Title: Dmel\CG16721 LD23868p in Drosophila melanogaster [Q9W461]

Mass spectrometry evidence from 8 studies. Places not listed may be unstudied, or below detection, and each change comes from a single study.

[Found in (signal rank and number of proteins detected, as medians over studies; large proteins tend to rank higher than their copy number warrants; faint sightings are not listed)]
- testis	#1600 of 5700 (1 study)
- midgut	#1200 of 2400 (1 study)
- head	#2400 of 5800 (2 studies, 2300 to 2600)
- S2R+ cells	#2600 of 4200 (1 study)
- prepupa	#3500 of 6900 (1 study)

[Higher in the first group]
- salm knockdown vs wild type, in indirect flight muscles of adult Drosophila melanogaster: 1.5-fold (n=2)

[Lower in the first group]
- POLγ exonuclease-deficient mtDNA mutator vs tamas wild-type control, in fat body of third instar Drosophila melanogaster larvae: 2.7-fold (n=4)